## SLY1, Protein SLY1, Saccharomyces cerevisiae [P22213]

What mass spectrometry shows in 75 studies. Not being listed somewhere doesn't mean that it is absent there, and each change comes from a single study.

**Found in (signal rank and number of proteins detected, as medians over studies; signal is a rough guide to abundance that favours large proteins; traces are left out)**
cultured cells: no. 1200 of 3300 (67 studies, middle half 910 to 1500)
meiotic cells: no. 1300 of 2600 (1 study)
colonies: no. 1500 of 2500 (1 study)

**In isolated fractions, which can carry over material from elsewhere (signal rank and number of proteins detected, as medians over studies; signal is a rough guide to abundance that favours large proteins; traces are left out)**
cultured cells, nucleus: no. 540 of 3300 (1 study)
cultured cells, soluble fraction: no. 510 of 1900 (2 studies, 360 to 670)
cultured cells, insoluble fraction: no. 680 of 3000 (2 studies, 630 to 730)
cultured cells, 1,000 g pellet: no. 990 of 3900 (1 study)
cultured cells, 12,000 g pellet: no. 980 of 3600 (1 study)
cultured cells, 6,000 g pellet: no. 1000 of 4000 (1 study)
cultured cells, chromatin: no. 1100 of 4300 (2 studies, 1100 to 1200)
cultured cells, 3,000 g pellet: no. 1100 of 3900 (1 study)

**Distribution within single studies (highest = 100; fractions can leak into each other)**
fractions of cultured cells: ER membranes, Rtn1 immunoisolation 100, carbonate-washed membranes 42, crude membranes 32, whole 28
fractions of cultured cells: 30 kDa filter retentate 100, 50 kDa filter retentate 93, 100 kDa filter retentate 29
fractions of cultured cells: 1,000 g pellet 100, 6,000 g pellet 86, 3,000 g pellet 85, 12,000 g pellet 67, down to 78,000 g pellet 18

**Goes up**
tunicamycin (4 h) vs untreated — wild-type Saccharomyces cerevisiae cells grown in SCD medium — 1.7-fold (n=4)
nitrogen limitation (C/N 50) vs carbon limitation — Saccharomyces cerevisiae chemostat cultures at dilution rate 0.2 per hour — 1.5-fold (n=2)
Zeocin vs untreated, in wild-type cells — chromatin fraction of alpha-factor G1-arrested Saccharomyces cerevisiae cells — 1.4-fold (n=3)
8 mM DTT (2 h) vs untreated — whole-cell homogenate of Saccharomyces cerevisiae (strain SSY122) cells grown in SCD medium — 1.7-fold (n=3)
2 ug/ml tunicamycin (3 h) vs untreated — whole-cell homogenate of Saccharomyces cerevisiae (strain SSY122) cells grown in SCD medium — 1.5-fold (n=3)

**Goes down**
46 °C for 30 min vs 25 °C — soluble fraction of Saccharomyces cerevisiae cultures — 5.6-fold (n=3)

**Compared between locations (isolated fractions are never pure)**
Elo3-isolated ER membranes vs whole cell lysate — Saccharomyces cerevisiae cells expressing Elo3 bait grown in SCD complete medium — 1.7-fold higher (n=3)

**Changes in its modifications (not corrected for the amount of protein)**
S541 phosphorylation (P22213): rapamycin for 1 h vs untreated, in npr1 deletion cells — Saccharomyces cerevisiae cells grown in synthetic dextrose complete medium — 1.7-fold lower (n=3)
S593 phosphorylation (P22213): nitrogen starvation vs exponential growth, wild type — Saccharomyces cerevisiae wild-type cells grown in synthetic dextrose complete medium — 2.7-fold higher (n=6)